VIT_06s0009g00850, Strictosidine synthase conserved region domain-containing protein, Vitis vinifera

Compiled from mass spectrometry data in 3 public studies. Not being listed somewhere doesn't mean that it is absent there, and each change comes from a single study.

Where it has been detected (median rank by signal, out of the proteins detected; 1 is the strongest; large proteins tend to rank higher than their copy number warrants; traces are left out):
  leaf petiole (Vitis vinifera with Grapevine red blotch virus) — rank 670 of 4000 (1 study)
  berry mesocarp — rank 410 of 1400 (1 study)
  leaf petiole — rank 760 of 3900 (1 study)
  berry skin — rank 460 of 1000 (1 study)
  berry skin (Vitis vinifera with Vitis labrusca) — rank 430 of 820 (1 study)
  young leaf — rank 840 of 2400 (1 study)
  young leaf (Vitis vinifera with Grapevine red blotch virus) — rank 900 of 2400 (1 study)
  leaf (Vitis vinifera with Grapevine red blotch virus) — rank 1600 of 3000 (1 study)
  leaf — rank 1700 of 2900 (1 study)